CELE_F47G9.1 (GOLD domain-containing protein) in Caenorhabditis elegans

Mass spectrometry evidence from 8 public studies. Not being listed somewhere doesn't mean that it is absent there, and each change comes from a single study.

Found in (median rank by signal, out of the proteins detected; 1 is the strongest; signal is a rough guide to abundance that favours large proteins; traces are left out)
• whole body; rank 940 of 5100 (3 studies, 850 to 1600)
• young adult; rank 1500 of 5400 (1 study)
• whole organism; rank 1400 of 4100 (2 studies, 1200 to 1700)
• dauer larva; rank 1500 of 3100 (1 study)
• larva; rank 1600 of 3300 (1 study)

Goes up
• whole adult Caenorhabditis elegans worms fed E. coli HT115 | tif-1A RNAi vs control RNAi at adult day 12 | 1.6-fold (n=5)

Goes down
• whole L1 larvae of Caenorhabditis elegans lin-52(n771) mutants | UV-B (60 mJ/cm2, 6 h) vs mock treatment | 1.6-fold (n=5)
• whole adult C. elegans worms | daf-2(e1370) vs wild type, both at day 15 of adulthood | 4.8-fold (n=4)